**PF3D7_0905300, Dynein heavy chain, putative, Plasmodium falciparum**

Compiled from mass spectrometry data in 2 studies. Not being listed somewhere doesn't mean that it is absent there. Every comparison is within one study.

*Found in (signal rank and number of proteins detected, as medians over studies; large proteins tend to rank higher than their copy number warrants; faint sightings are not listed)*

- gametocytes  #290 of 4300 (1 study)
- cultured cells  #650 of 4200 (1 study)
- stage V gametocytes  #640 of 2300 (1 study)

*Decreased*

- GID1 knockout vs wild type, in Plasmodium falciparum parasites in cultured human red blood cells, whole cell lysate: 1.7x (n=5)
- GID2 knockout vs wild type, in Plasmodium falciparum parasites in cultured human red blood cells, whole cell lysate: 5.5x (n=5)
- DPL deletion vs wild type, day 6, in Plasmodium falciparum IGP2 gametocytes in cultured human red blood cells: 8.6x (n=4)
- DPL deletion vs wild type, day 9, in Plasmodium falciparum IGP2 gametocytes in cultured human red blood cells: 8.8x (n=4)
- DPL deletion vs wild type, day 12, in Plasmodium falciparum IGP2 gametocytes in cultured human red blood cells: 12x (n=4)